Macaca fascicularis AK1 (Adenylate kinase isoenzyme 1)

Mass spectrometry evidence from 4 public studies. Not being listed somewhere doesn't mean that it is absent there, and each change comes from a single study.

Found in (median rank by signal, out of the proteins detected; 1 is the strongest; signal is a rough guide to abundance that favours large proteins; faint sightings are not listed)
* spinal cord  rank 260 of 5200 (1 study)
* cerebral cortex  rank 460 of 5300 (1 study)
* sperm  rank 330 of 1500 (1 study)
* liver  rank 2500 of 4300 (1 study)

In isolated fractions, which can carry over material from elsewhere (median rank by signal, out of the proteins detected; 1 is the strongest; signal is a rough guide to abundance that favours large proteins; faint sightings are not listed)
* cerebral cortex, synaptosomes  rank 210 of 7900 (1 study)